Title: Matrin-type domain-containing protein (repo-1) in Caenorhabditis elegans

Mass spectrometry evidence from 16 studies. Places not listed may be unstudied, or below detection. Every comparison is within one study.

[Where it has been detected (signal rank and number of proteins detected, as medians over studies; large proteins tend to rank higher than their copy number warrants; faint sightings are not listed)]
* gonad  no. 1200 of 2500 (1 study)
* whole organism  no. 1800 of 4500 (2 studies, 1300 to 2300)
* young adult  no. 2400 of 5200 (2 studies, 2100 to 2700)
* whole body  no. 2400 of 5100 (4 studies, 1500 to 2600)
* whole animal  no. 2500 of 5000 (3 studies, 2400 to 2700)
* dauer larva  no. 2000 of 3100 (1 study)

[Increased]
* added Hsp16.2 vs no added chaperone — insoluble fraction of lysate from non-synchronized hsp-17 deletion Caenorhabditis elegans heated at 37 °C — 1.8-fold (n=4)
* 200 µg/mL silica nanoparticles vs water mock control — whole 4-day-old adult Caenorhabditis elegans EG1285 unc-47p::GFP GABAergic reporter worms — 1.7-fold (n=6)

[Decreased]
* added Hsp17 vs no added chaperone — soluble fraction of lysate from non-synchronized hsp-17 deletion Caenorhabditis elegans heated at 37 °C — 1.7-fold (n=4)
* added Sip1 vs no added chaperone — soluble fraction of lysate from non-synchronized hsp-17 deletion Caenorhabditis elegans heated at 37 °C — 1.8-fold (n=4)

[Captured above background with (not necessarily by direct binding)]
* GFP-CMTR-1 pull-down vs control beads — anti-GFP nanobody pull-downs from embryo extracts of C. elegans expressing GFP-3xFLAG-CMTR-1 — quantified only in GFP-CMTR-1 IP (n=4)
* Sip1 pull-down vs pre-immune serum control, at 37 °C — antiserum co-immunoprecipitations from lysate of mixed-stage Caenorhabditis elegans worms — 2.7-fold (n=3)

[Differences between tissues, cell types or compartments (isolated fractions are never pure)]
* gonad vs intestine, tissue pooled from five worms — Caenorhabditis elegans — 4.7-fold higher (n=4)